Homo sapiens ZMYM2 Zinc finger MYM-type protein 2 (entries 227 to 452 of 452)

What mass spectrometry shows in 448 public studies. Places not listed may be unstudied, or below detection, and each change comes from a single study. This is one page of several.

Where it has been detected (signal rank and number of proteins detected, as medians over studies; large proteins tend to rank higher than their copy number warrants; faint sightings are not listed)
- A549-ACE2 cells (Homo sapiens with Severe acute respiratory syndrome coronavirus 2); no. 3700 of 6300 (1 study)
- astrocytes (Homo sapiens with Human immunodeficiency virus 1 with Severe acute respiratory syndrome coronavirus 2); no. 3500 of 5600 (1 study)
- ovarian tumor; no. 4000 of 7300 (1 study)
- skin tumor; no. 3700 of 6500 (1 study)
- CD4+ T cells; no. 4100 of 7700 (1 study)
- naive T cells; no. 3500 of 5400 (1 study)
- PANC-1 cells; no. 4300 of 8400 (3 studies, 3900 to 4900)
- T24 cells; no. 4100 of 7700 (2 studies, 3400 to 4900)
- SUM159PT cells; no. 3900 of 6800 (2 studies, 3600 to 4300)
- peripheral blood leukemia cells; no. 3600 of 5700 (2 studies, 3400 to 3800)
- mesenchymal stem cells; no. 4000 of 6900 (2 studies, 3900 to 4100)
- A549 cells; no. 4200 of 7500 (11 studies, middle half 4000 to 4700)
- lymphoma cell lines; no. 4600 of 9100 (1 study)
- 1321N1 cells; no. 5000 of 11000 (1 study)
- SNU-423 cells; no. 3900 of 6600 (1 study)
- astrocytes (Homo sapiens with Severe acute respiratory syndrome coronavirus 2); no. 3600 of 5600 (1 study)
- NIH:OVCAR-3 cells; no. 3400 of 4900 (1 study)
- induced hepatocytes; no. 3700 of 5900 (1 study)
- bone marrow mesenchymal stem cells; no. 4100 of 7100 (1 study)
- astrocytes; no. 3700 of 5600 (1 study)
- DLD-1 cells; no. 4300 of 7800 (4 studies, 1400 to 5200)
- cultured cancer cells; no. 4500 of 8300 (1 study)
- cardiac organoids; no. 4000 of 6600 (1 study)
- mobilized peripheral blood CD34+ cells; no. 4500 of 8300 (1 study)
- HepG2 cells; no. 4500 of 8200 (9 studies, middle half 4000 to 4500)
- iPSC-derived myoblasts; no. 3700 of 5700 (1 study)
- IMR-90 cells; no. 4600 of 8500 (1 study)
- intestinal epithelial cell monolayers; no. 3700 of 5500 (1 study)
- HFFF-TERT fibroblasts (Homo sapiens with human cytomegalovirus); no. 3800 of 5800 (1 study)
- SK-MEL-28 cells; no. 5200 of 11000 (1 study)
- synovial membrane; no. 4200 of 7000 (1 study)
- brain organoids (Homo sapiens with Oropouche virus); no. 3600 of 5200 (1 study)
- LM2 cells; no. 4300 of 7400 (1 study)
- DAOY cells; no. 4300 of 7000 (1 study)
- Panc 10.05 cells; no. 3800 of 5500 (1 study)
- PC-3 cells; no. 4300 of 6900 (5 studies, 3100 to 5300)
- iPSC-derived dopaminergic neurons; no. 4800 of 8800 (1 study)
- glioblastoma cells; no. 4400 of 7200 (1 study)
- MDA-MB-231 cells; no. 4400 of 7300 (6 studies, 2800 to 6300)
- HFFF2 cells; no. 4300 of 6700 (1 study)
- testis; no. 4000 of 5700 (1 study)
- osteoblasts; no. 4400 of 7100 (1 study)
- CD8+ CAR-T cells; no. 4200 of 6400 (1 study)
- NCI-H660 cells; no. 5100 of 9500 (1 study)
- NCI-H2030 cells; no. 4700 of 7900 (1 study)
- luminal progenitor cells; no. 4100 of 5800 (1 study)
- HMy2.C1R cells; no. 4700 of 7700 (1 study)
- 1BR3-hTERT cells; no. 4600 of 7400 (1 study)
- mesangial cells; no. 4500 of 6800 (1 study)
- SKOV3-IP1 cells; no. 4300 of 6300 (1 study)
- AsPC-1 cells; no. 4400 of 6700 (1 study)
- K029A cells; no. 4400 of 6600 (1 study)
- A431 cells; no. 4900 of 8000 (2 studies, 4300 to 5500)
- lung; no. 5500 of 9800 (2 studies, 4900 to 6000)
- U1 cells (Homo sapiens with Human immunodeficiency virus 1); no. 4500 of 6400 (1 study)
- pancreatic tumor; no. 5100 of 8200 (2 studies, 5000 to 5200)
- OV231 cells; no. 4800 of 7200 (1 study)
- valve interstitial cells; no. 4900 of 7600 (1 study)
- leukemic stem/progenitor cells; no. 5100 of 7800 (1 study)
- iPSC-derived astrocytes (Homo sapiens with JC polyomavirus); no. 5000 of 7600 (1 study)
- metastatic pancreatic ductal adenocarcinoma tumor; no. 4800 of 7000 (1 study)
- SK-MEL-147 cells; no. 5200 of 8000 (1 study)
- head and neck squamous cell carcinoma tumor; no. 5500 of 9200 (1 study)
- GSC456 glioblastoma stem cells; no. 4800 of 7000 (1 study)
- H441 cells; no. 5200 of 7700 (2 studies, 5100 to 5200)
- A-498 cells; no. 5100 of 7400 (1 study)
- LPS141 cells; no. 5400 of 8200 (1 study)
- BLM cells; no. 5300 of 7700 (1 study)
- colorectal tumor; no. 6000 of 10000 (1 study)
- SNU-C5 cells (Homo sapiens with Escherichia coli); no. 6300 of 9100 (1 study)

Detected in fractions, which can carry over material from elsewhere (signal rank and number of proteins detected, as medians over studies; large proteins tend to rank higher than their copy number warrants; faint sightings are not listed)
- Huh7 cells, nucleus; no. 420 of 4200 (1 study)
- HEK293 cells, chromatin; no. 520 of 4500 (1 study)
- kidney organoids, cellular fraction; no. 1100 of 4100 (1 study)
- HBEC34-KT cells, culture medium; no. 1300 of 5000 (1 study)
- HEK293F cells, nucleus; no. 1400 of 5100 (1 study)
- HEK293T cells, microsomes; no. 1600 of 5600 (1 study)
- angular gyrus, sarkosyl-insoluble fraction; no. 2100 of 7500 (1 study)

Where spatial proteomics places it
- nucleus; NCI-H1568 cells, NCI-H1975 cells, NCI-H2009 cells, NCI-H727 cells, Flp-In 293 cells, U2OS cells, HEK293 cells, iNeurons
- nucleosol; HCC827 cells, MCF7 cells, NCI-H322 cells

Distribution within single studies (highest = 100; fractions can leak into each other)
- bone cancer cell lines 100, autonomic ganglia cancer cell lines 81, esophagus cancer cell lines 68, upper aerodigestive tract cancer cell lines 64, down to pleura cancer cell lines 29
- HCC1187 cells 100, MCF7 cells 82, LCC2 cells 80, HCC1569 cells 49, down to HCC1954 cells 39
- MCF7 cells 100, HCC1419 cells 67, CAL-51 cells 62, HCC38 cells 58, down to MDA-MB-157 cells 23
- HCC2157 cells 100, MDA-MB-453 cells 94, HCC1599 cells 78, BT-549 cells 58, down to MDA-MB-231 cells 45
- induced pluripotent stem cells 100, embryoid bodies 99, foreskin fibroblasts 18
- induced pluripotent stem cells 100, HT-29 cells 54, RKO cells 22
- embryonic stem cells 100, embryoid bodies 99, foreskin fibroblasts 51
- embryonic stem cells 100, embryoid bodies 63, foreskin fibroblasts 46
- HL-60 cells 100, HEL92.1.7 cells 93, THP-1 cells 89, ML-2 cells 64, down to SD-1 cells 14
- embryonic stem cells 100
- induced pluripotent stem cells 100, iPSC-derived endothelial cells 7, HUVEC 2
- SK-N-AS cells 100, Jurkat cells 81, CAL-33 cells 54, HEK293T cells 49
- HEK293T cells 100, U2OS cells 96, RPE1 cells 64, HCT116 cells 11
- MCF7 cells 100, Jurkat cells 71, NCI-H2030 cells 49, SK-MEL-147 cells 37, down to K562 cells 27
- MIA PaCa-2 cells 100, SW1990 cells 99, HPAC cells 81, Panc 10.05 cells 53, down to AsPC-1 cells 43
- Jurkat cells 100, LNCaP cells 72, HEK293 cells 57, MCF7 cells 46, down to HepG2 cells 9
- NBL-S cells 100, SH-SY5Y cells 74, NLF cells 50
- NOMO-1 cells 100, MOLM-16 cells 82, K562 cells 35
- fractions of HEK293T cells: microsomes 100, whole 54, SEC61b-positive ER membrane vesicles 35

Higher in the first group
- 22Rv1 prostate cancer cells vs benign RWPE-1 cells, both in MEM — human 22Rv1 prostate cancer cells vs human RWPE-1 benign prostate epithelial cells — 1.5× (n=3)
- heat shock vs control — crude chromatin fraction of human HEK293 cells — 2× (n=3)
- heat shock followed by recovery vs control — crude chromatin fraction of human HEK293 cells — 1.6× (n=3)
- HNF4A DNA-binding domain deletion vs wild type, at day 9 — hepatic progenitor cells (day 9 of differentiation) derived from human embryonic stem cells — quantified only in Day 9 DBD mutant (n=4)
- testosterone, follistatin and myokine cocktail combined vs untreated — human embryonic stem cell-derived skeletal muscle myotubes (GENEA016 line) differentiated in culture — 2.6× (n=3)
- 25 µM mitragynine (24 h) vs DMSO vehicle — human HT-29 colorectal adenocarcinoma cells — 2× (n=5)
- 50 µM mitragynine (24 h) vs DMSO vehicle — human HT-29 colorectal adenocarcinoma cells — 1.9× (n=5)
- iPSC 201B7 vs parental dermal fibroblasts — human induced pluripotent stem cells 201B7 vs human dermal fibroblasts HDF1388 in culture — 8.4× (n=3)
- chronic BRAF-inhibitor resistant vs parental, both DMSO-treated — human K029A melanoma cells — 1.5× (n=3)
- differentiation day 1 (24 h) vs proliferating myoblasts (day -1) — immortalized human KM155C25 skeletal muscle satellite cells — 1.3× (n=3)
- differentiation day 2 (48 h) vs proliferating myoblasts (day -1) — immortalized human KM155C25 skeletal muscle satellite cells — 1.3× (n=3)
- differentiation day 3 (72 h) vs proliferating myoblasts (day -1) — immortalized human KM155C25 skeletal muscle satellite cells — 1.3× (n=3)
- LNCaP prostate cancer cells vs benign RWPE-1 cells, both in MEM — human LNCaP prostate cancer cells vs human RWPE-1 benign prostate epithelial cells — 2.6× (n=3)
- day 15 of differentiation vs day 0, wild type — human LUHMES cells differentiated towards neurons in culture — 1.9× (n=3)
- large cell neuroendocrine carcinoma vs adenocarcinoma — early-stage non-small cell lung cancer tumours — 1.8× (n=10)
- 500 nM decitabine vs untreated — human SKOV3-IP1 ovarian cancer cells — 2.1× (n=3)

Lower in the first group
- day 43 vs day 0 of differentiation — human cerebral organoids derived from stem cells — 1.4× (n=4)
- day 70 vs day 0 of differentiation — human cerebral organoids derived from stem cells — 1.7× (n=4)
- day 120 vs day 0 of differentiation — human cerebral organoids derived from stem cells — 1.8× (n=4)
- cortical organoids (IDMA medium) vs undifferentiated iPSCs — 10-week cortical organoids differentiated from human induced pluripotent stem cells vs human induced pluripotent stem cells (UCLiOO017-A-1 line) — 4.8× (n=3)
- cortical organoids (BrainPhys medium) vs undifferentiated iPSCs — 10-week cortical organoids differentiated from human induced pluripotent stem cells vs human induced pluripotent stem cells (UCLiOO017-A-1 line) — 14× (n=3)
- 17-AAG vs DMSO, in CHIP knockout cells — human cultured cell line — 5× (n=3)
- embryoid body differentiation vs undifferentiated stem cells — embryoid bodies differentiated from human HS980 embryonic stem cells vs human HS980 embryonic stem cells — 1.6× (n=3)
- p53 signature vs FOXJ1-negative epithelium — laser-microdissected epithelial cells from human fallopian tube lesions and high-grade serous carcinoma — 1.6× (n=5)
- CerS6-Flag transfection vs empty vector — human HEK293T cells — 1.6× (n=4)
- HK83 Δtle5 Δglh vs wild-type HK83, both with A. actinomycetemcomitans JP2 — immortalized human gingival keratinocyte HGEK-16 cells — 2.3× (n=6)
- Zika virus infection vs mock, in empty-vector control cells — human Huh7.5 hepatoma cells transduced with lentivirus — 4.1× (n=4)
- dengue virus 2 infection vs mock, in empty-vector control cells — human Huh7.5 hepatoma cells transduced with lentivirus — 2.8× (n=5)
- Inflachromene (5 days) vs untreated — proliferative early-passage human IMR90 lung fibroblasts — 1.9× (n=3)
- DMAG-17 (3 days) vs untreated — proliferative early-passage human IMR90 lung fibroblasts — 2.7× (n=3)
- induced hepatocytes vs iPSCs, both control — induced hepatocytes differentiated from human iPSCs in culture vs human induced pluripotent stem cells — 4.4× (n=5)
- Ngn2-induced neurons (18 days) vs hiPSCs — human hiPSC-derived Ngn2-induced neurons vs human hiPSCs — 1.9× (n=2)
- day 2 vs day 0 of neuronal differentiation — H9 human embryonic stem cells differentiating into induced neurons by NGN2 induction — 1.5× (n=2)
- day 4 vs day 0 of neuronal differentiation — H9 human embryonic stem cells differentiating into induced neurons by NGN2 induction — 1.7× (n=2)
- day 6 vs day 0 of neuronal differentiation — H9 human embryonic stem cells differentiating into induced neurons by NGN2 induction — 1.4× (n=2)
- day 8 vs day 0 of neuronal differentiation — H9 human embryonic stem cells differentiating into induced neurons by NGN2 induction — 1.8× (n=2); this study has 2 more such comparisons
- 9 days of differentiation vs undifferentiated iPSCs — human iPSC-derived NGN2-induced glial-free excitatory neurons (igNeurons) differentiated from iPSCs — 2.1× (n=3)
- day 40 neurons vs undifferentiated iPSCs — human iPSC-derived NGN2-induced glial-free excitatory neurons (igNeurons) differentiated from iPSCs — 12× (n=3)
- day 7 of neuronal induction vs undifferentiated iPSCs — human iPSC-derived cells carrying doxycycline-inducible NGN2, cultured feeder-free — 1.8× (n=3)
- day 14 of neuronal induction vs undifferentiated iPSCs — human iPSC-derived cells carrying doxycycline-inducible NGN2, cultured feeder-free — 2.1× (n=3)
- day 60 vs day 5 of maturation, wild type — human iPSC-derived cardiomyocytes — 31× (n=3)
- day 60 vs day 5 of maturation, cTnC D65A mutant — human iPSC-derived cardiomyocytes — 19× (n=3)
- iPSC-derived endothelial cells (day 21) vs undifferentiated iPSCs — human iPSC-derived endothelial cells vs human induced pluripotent stem cells — 12× (n=3)
- day 17 of differentiation vs day 0 — human induced pluripotent stem cells differentiated into keratinocytes in culture — 3.6× (n=5)
- day 10 of neuronal differentiation vs undifferentiated iPSCs — human KOLF2.1J iPSCs differentiated into neurons in culture — 1.8× (n=5)
- day 14 of neuronal differentiation vs undifferentiated iPSCs — human KOLF2.1J iPSCs differentiated into neurons in culture — 2× (n=5)
- day 21 of neuronal differentiation vs undifferentiated iPSCs — human KOLF2.1J iPSCs differentiated into neurons in culture — 2.4× (n=5)
- day 28 of neuronal differentiation vs undifferentiated iPSCs — human KOLF2.1J iPSCs differentiated into neurons in culture — 3.8× (n=5)
- day 4 of differentiation vs day 0 iPSCs — human Ff-I01 iPSCs differentiated into hepatocyte-like cells in 2D culture — 1.4× (n=2)
- day 11 of differentiation vs day 0 iPSCs — human Ff-I01 iPSCs differentiated into hepatocyte-like cells in 2D culture — 1.5× (n=3)
- day 13 of differentiation vs day 0 iPSCs — human Ff-I01 iPSCs differentiated into hepatocyte-like cells in 2D culture — 2.7× (n=3)
- day 17 of differentiation vs day 0 iPSCs — human Ff-I01 iPSCs differentiated into hepatocyte-like cells in 2D culture — 4.7× (n=2)
- day 21 of differentiation vs day 0 iPSCs — human Ff-I01 iPSCs differentiated into hepatocyte-like cells in 2D culture — 6.6× (n=3)
- apical-out suspension culture vs Matrigel culture, both in differentiation medium for 6 days — human jejunal enteroids derived from adult stem cells — 3.6× (n=4)
- 10 nM R1881 vs ethanol vehicle — human LNCaP cells grown in charcoal-stripped serum medium — 1.5× (n=3)
- FGF2 (24 h) vs control — human MCF-7 breast cancer cells — 1.7× (n=3)
- FGF4 (24 h) vs control — human MCF-7 breast cancer cells — 1.7× (n=3)
- long-term estrogen-deprived (LTED) vs parental, both serum-starved and unstimulated — human MCF7 breast cancer cells — 1.6× (n=3)
- long-term estrogen-deprived (LTED) cells in their own estrogen-free medium vs parental cells in normal medium — human MCF7 breast cancer cells — 1.6× (n=3)
- long-term estrogen deprivation vs parental regular medium — human MCF7 breast cancer cells — 1.6× (n=3)
- palbociclib (7 days) vs DMSO, serum-free medium for the last 24 h — human MDA-MB-231 breast cancer cells — 1.3× (n=3)
- neural progenitor cells vs pluripotent stem cells — neural progenitor cells differentiated from human induced pluripotent stem cells vs human induced pluripotent stem cells — 3× (n=6)
- JWJ-01-306 (3 days) vs DMSO — human pancreatic ductal adenocarcinoma cells — 2.6× (n=3)
- sotorasib plus JWJ-01-306 vs sotorasib alone (3 days) — human pancreatic ductal adenocarcinoma cells — 3× (n=3)
- JWJ-01-306 (5 days) vs DMSO — human pancreatic ductal adenocarcinoma cells — 3.6× (n=3)
- sotorasib plus JWJ-01-306 vs sotorasib alone (5 days) — human pancreatic ductal adenocarcinoma cells — 3.3× (n=3)
- day 59 duct-like organoids vs day 13 pancreatic progenitors — pancreatic cells differentiated in vitro from human embryonic stem cell line HUES8 — 1.7× (n=3)
- day 8 vs day 0 of neuronal induction, 2D culture — human ReNcell neural stem cells differentiated into neurons — 1.5× (n=2)
- day 18 vs day 0 of neuronal induction, 2D culture — human ReNcell neural stem cells differentiated into neurons — 1.9× (n=2)
- day 3 vs day 0 of neuronal induction, 3D culture — human ReNcell neural stem cells differentiated into neurons — 1.3× (n=2)
- FT671 vs DMSO, undifferentiated — human SH-SY5Y neuroblastoma cells — 1.8× (n=3)
- PMA-differentiated M0 macrophages vs undifferentiated THP-1 monocytes — PMA-differentiated human THP-1 macrophages vs human THP-1 cells — 1.6× (n=3)
- H2O2 (60 min) vs untreated — chromatin fraction of human U2OS cells — 1.6× (n=4)
- EL133 vs DMSO — human U2OS cells — 1.5× (n=4)
- etoposide-resistant WERI-ETOR vs parental WERI-RB1 — human WERI-RB1 retinoblastoma cells — 3× (n=5)

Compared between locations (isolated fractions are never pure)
- nucleus vs cytosol, resting cells — Homo sapiens CD4+ T cells — 4.3× higher (n=3)
- nucleus vs cytoplasm in mock-infected cells — Homo sapiens cultured cells — 260× higher (n=4)
- embryonic stem cells vs foreskin fibroblasts — Homo sapiens — quantified only in hESCs (n=3)
- fibroblasts vs iPSCs — Homo sapiens — 5.5× lower (n=3)
- foreskin fibroblasts vs H9 embryonic stem cells — Homo sapiens — 2× lower (n=3)
- foreskin fibroblasts vs HS980 embryonic stem cells — Homo sapiens — 2.2× lower (n=3)
- nuclear fraction vs cytoplasmic fraction — Homo sapiens HEK293F cells — quantified only in nucleus input (n=4)
- microsomes vs cell lysate — human HEK293T cells expressing cleavable epitope-tagged REEP5 — 1.5× lower (n=3)
- microsomes vs cell lysate — human HEK293T cells expressing cleavable epitope-tagged SEC61b — 1.8× higher (n=3)
- HLE cells vs PH5CH hepatocytes — Homo sapiens — 4.4× lower (n=3)
- HT-29 cells vs iPSCs — Homo sapiens — 1.8× lower (n=3)
- HUVECs vs iPSCs — Homo sapiens — 37× lower (n=3)
- hiPS cells vs HEK293 cells, both carrying inducible KRAB-dCas9 — Homo sapiens — 3.9× higher (n=3)
- neurites vs somata, wild-type ZNF804A — Homo sapiens iPSC-derived cortical neurons — 2.3× lower (n=5)
- RKO cells vs iPSCs — Homo sapiens — 4.5× lower (n=3)

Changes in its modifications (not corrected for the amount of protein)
- K1275 acetylation (Q9UBW7): MS-275 (3 µM, 24 h) vs untreated — human HAP1 cells — 1.5× higher (n=3)
- K1275 acetylation (Q9UBW7): HDAC3 knockout with catalytically inactive HDAC3 vs wild type — human HAP1 cells — 2.5× higher (n=3)
- K430 acetylation (Q9UBW7): HDAC3 knockout with catalytically inactive HDAC3 vs wild type — human HAP1 cells — 1.5× higher (n=3)
- K491 acetylation (Q9UBW7): HDAC3 knockout with catalytically inactive HDAC3 vs wild type — human HAP1 cells — 1.4× higher (n=3)
- K532 acetylation (Q9UBW7): MS-275 (3 µM, 24 h) vs untreated — human HAP1 cells — 1.8× higher (n=3)
- K532 acetylation (Q9UBW7): HDAC3 knockout with catalytically inactive HDAC3 vs wild type — human HAP1 cells — 1.4× higher (n=3)
- K709 acetylation (Q9UBW7): HDAC3 knockout with catalytically inactive HDAC3 vs wild type — human HAP1 cells — 1.5× higher (n=3)
- K713 acetylation (Q9UBW7): HDAC3 knockout with catalytically inactive HDAC3 vs wild type — human HAP1 cells — 1.6× higher (n=3)
- S112 phosphorylation (Q9UBW7): 30 min anti-IgM stimulation vs unstimulated, both with DMSO solvent — human BL-2 Burkitt lymphoma cells — 1.8× higher (n=2)
- S112 phosphorylation (Q9UBW7): copanlisib (24 h) vs vehicle control (24 h) — human pancreatic ductal adenocarcinoma cells — 1.6× higher (n=3)
- S303 phosphorylation (Q9UBW7): vincristine vs untreated — human BE(2)-C MYCN-amplified neuroblastoma cells — 1.8× higher (n=3)
- S305 phosphorylation (Q9UBW7): 30 min anti-IgM stimulation vs unstimulated, both with DMSO solvent — human BL-2 Burkitt lymphoma cells — 1.7× higher (n=2)
- S305 phosphorylation (Q9UBW7): 10% serum (10 min) vs untreated — human cardiac myocytes (HCM) in culture — 2.4× higher (n=4)
- S305 phosphorylation (Q9UBW7): vvDD-IL2 vaccinia virus infection vs mock — human PANC-1 pancreatic carcinoma cells — 1.5× higher (n=4)
- S305 phosphorylation (Q9UBW7): copanlisib plus subasumstat (24 h) vs vehicle control (24 h) — human pancreatic ductal adenocarcinoma cells — 1.8× lower (n=3)
- S305 phosphorylation (Q9UBW7): ZNF217 knockout vs wild type — human RC-K8 lymphoma cell clones — 2.6× lower (n=4)
- S305 phosphorylation (Q9UBW7): USP7 inhibitor (2 h) vs untreated — human retinal pigment epithelial cells — 1.7× higher (n=3)
- S305 phosphorylation (Q9UBW7): USP7 inhibitor (4 h) vs untreated — human retinal pigment epithelial cells — 1.7× higher (n=2)
- S305 phosphorylation (Q9UBW7): okadaic acid vs untreated — human retinal pigment epithelial cells — 1.3× higher (n=3)
- S305 phosphorylation (Q9UBW7): SCF (30 min) vs untreated — human skin-derived mast cells cultured from skin — 2.6× higher (n=3)
- S305 phosphorylation (Q9UBW7): SCF (30 min) vs untreated — human skin-derived mast cells cultured from foreskin tissue — 2.6× higher (n=3)
- S624 phosphorylation (Q9UBW7): 10% serum (10 min) vs untreated — human MIA PaCa-2 cells — 15× lower (n=4)
- S624 phosphorylation (Q9UBW7): copanlisib plus subasumstat (24 h) vs vehicle control (24 h) — human pancreatic ductal adenocarcinoma cells — 1.6× lower (n=3)
- S833 phosphorylation (Q9UBW7): 8 days vs 0 min of differentiation — human pluripotent stem cells differentiating into cerebral organoids — 1.4× higher (n=4)
- S838 phosphorylation (Q9UBW7): 30 min anti-IgM stimulation vs unstimulated, both with DMSO solvent — human BL-2 Burkitt lymphoma cells — 1.6× higher (n=2)
- S838 phosphorylation (Q9UBW7): 10% serum (10 min) vs untreated — human cardiac myocytes (HCM) in culture — 1.8× higher (n=4)
- S838 phosphorylation (Q9UBW7): DYRK1B-SFB overexpression (doxycycline, 36 h) vs DYRK1B control line — human RPE1 epithelial cells — 2.4× higher (n=2)
- S838 phosphorylation (Q9UBW7): DYRK1A(WT)-SFB overexpression vs parental — human RPE-1 retinal pigment epithelial cells — 1.6× higher (n=4)
- S838 phosphorylation (Q9UBW7): kinase-dead DYRK1A(K188R)-SFB vs wild-type DYRK1A-SFB overexpression — human RPE-1 retinal pigment epithelial cells — 1.6× lower (n=4)
- S838 phosphorylation (Q9UBW7): SCF (30 min) vs untreated — human skin-derived mast cells cultured from skin — 1.5× higher (n=3)
- S838 phosphorylation (Q9UBW7): SCF (30 min) vs untreated — human skin-derived mast cells cultured from foreskin tissue — 1.5× higher (n=3)
- T1376 phosphorylation (Q9UBW7): SARS-CoV-2 infection (24 h) vs mock — human A549-ACE2 cells — 3× higher (n=3)
- T1376 phosphorylation (Q9UBW7): cisplatin for 24 h vs untreated, V5 control cells — human OVCAR5 ovarian cancer cells — 2× lower (n=4)
- T1376 phosphorylation (Q9UBW7): okadaic acid vs untreated — human retinal pigment epithelial cells — 1.4× lower (n=3)
- T1376 phosphorylation (Q9UBW7): DYRK1A(WT)-SFB overexpression vs parental — human RPE-1 retinal pigment epithelial cells — 1.5× higher (n=4)
- T1376 phosphorylation (Q9UBW7): kinase-dead DYRK1A(K188R)-SFB vs wild-type DYRK1A-SFB overexpression — human RPE-1 retinal pigment epithelial cells — 1.7× lower (n=4)
- T1376 phosphorylation (Q9UBW7): LB-100 (4 µM, 12 h) vs untreated — human SW-480 colorectal adenocarcinoma cells — 1.9× lower (n=4)
- T840 phosphorylation (Q9UBW7): kinase-dead DYRK1A(K188R)-SFB vs wild-type DYRK1A-SFB overexpression — human RPE-1 retinal pigment epithelial cells — 5.3× lower (n=4)